HexCer with a 22:1 acyl chain

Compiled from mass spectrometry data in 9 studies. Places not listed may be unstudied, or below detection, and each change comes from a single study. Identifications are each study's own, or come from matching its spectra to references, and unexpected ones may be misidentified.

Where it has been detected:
- blood plasma (Homo sapiens); 3 studies
- MCF-7 cells (Homo sapiens); 1 study
- T-47D cells (Homo sapiens); 1 study
- A549 cells (Homo sapiens); 1 study
- epididymal adipose tissue (Mus musculus); 1 study
- cerebral cortex (Mus musculus); 1 study
- liver (Mus musculus); 1 study
- skeletal muscle (Mus musculus); 1 study
- bone marrow-derived macrophages (Mus musculus); 1 study
- entorhinal cortex (Mus musculus); 1 study
- primary visual cortex (Mus musculus); 1 study

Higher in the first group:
- TLR2 ligand (48 h) vs untreated — bone marrow-derived macrophages from male C57BL/6J mice — 2.9x (n=4)
- TLR7 ligand (48 h) vs untreated — bone marrow-derived macrophages from male C57BL/6J mice — 3.3x (n=4)
- TLR9 ligand (48 h) vs untreated — bone marrow-derived macrophages from male C57BL/6J mice — 6x (n=4)
- TLR7 ligand (48 h) vs no ligand, both preloaded with acetylated LDL — bone marrow-derived macrophages from male C57BL/6J mice — 2.5x (n=4)
- TLR9 ligand (48 h) vs no ligand, both preloaded with acetylated LDL — bone marrow-derived macrophages from male C57BL/6J mice — 2.2x (n=4)
- TLR2 ligand (24 h) vs untreated — bone marrow-derived macrophages differentiated in culture from C57BL/6J mice — 1.6x (n=4)
- TLR3 ligand (24 h) vs untreated — bone marrow-derived macrophages differentiated in culture from C57BL/6J mice — 1.8x (n=4)
- TLR7 ligand (24 h) vs untreated — bone marrow-derived macrophages differentiated in culture from C57BL/6J mice — 1.9x (n=4)
- TLR9 ligand (24 h) vs untreated — bone marrow-derived macrophages differentiated in culture from C57BL/6J mice — 1.8x (n=4); this study has 3 more such comparisons
- TLR2 ligand (48 h) vs untreated, wild type — bone marrow-derived macrophages from C57BL/6J mice — 4x (n=4)
- TLR2 ligand (48 h) vs untreated, TRIF knockout — bone marrow-derived macrophages from C57BL/6J mice — 3.6x (n=4)
- TLR4 ligand (48 h) vs untreated, TRIF knockout — bone marrow-derived macrophages from C57BL/6J mice — 2.9x (n=3)
- TLR2 ligand (48 h) vs untreated — bone marrow-derived macrophages from C57BL/6J mice — 4.5x (n=4)
- TLR7 ligand (48 h) vs untreated — bone marrow-derived macrophages from C57BL/6J mice — 2.3x (n=4)
- TLR9 ligand (48 h) vs untreated — bone marrow-derived macrophages from C57BL/6J mice — 3.5x (n=4)
- TLR4 ligand (48 h) vs untreated, in MyD88 knockout — bone marrow-derived macrophages from C57BL/6J mice — 1.8x (n=4)
- interferon-beta vs untreated — bone marrow-derived macrophages from C57BL/6J mice, wild-type — 1.7x (n=4)
- interferon-gamma vs untreated — bone marrow-derived macrophages from C57BL/6J mice, wild-type — 1.7x (n=4)
- TLR4 ligand vs untreated — bone marrow-derived macrophages from C57BL/6J mice, wild-type — 2x (n=4)
- interferon-gamma vs untreated, in IFNAR knockout cells — bone marrow-derived macrophages from C57BL/6J mice, IFNAR knockout — 2x (n=4)
- TLR4 ligand vs untreated, in IFNAR knockout cells — bone marrow-derived macrophages from C57BL/6J mice, IFNAR knockout — 3.4x (n=4)
- aged (112 weeks) vs young (8 weeks) — cerebral cortex of male C57BL/6J mice — 2.5x (n=5)
- aged (112 weeks) vs young (8 weeks) — liver of male C57BL/6J mice — 2.5x (n=5)
- aged (112 weeks) vs young (8 weeks) — femoral muscle of male C57BL/6J mice — 4.9x (n=5)

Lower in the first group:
- NRF2 Neh4,5 mutant vs luciferase construct, both with doxycycline — human A549 lung cancer cells with doxycycline-inducible NRF2 shRNA and rescue construct — 1.9x (n=4)
- acetylated LDL preload vs untreated — bone marrow-derived macrophages from male C57BL/6J mice — 2.2x (n=4)
- TLR4 ligand plus interferon-gamma vs untreated, in IFNAR knockout cells — bone marrow-derived macrophages from C57BL/6J mice, IFNAR knockout — 2.6x (n=4)
- palbociclib (200 nM, 7 days) vs DMSO — human MCF-7 breast cancer cells — 1.5x (n=4)
- giredestrant plus palbociclib (7 days) vs DMSO — human MCF-7 breast cancer cells — 1.7x (n=4)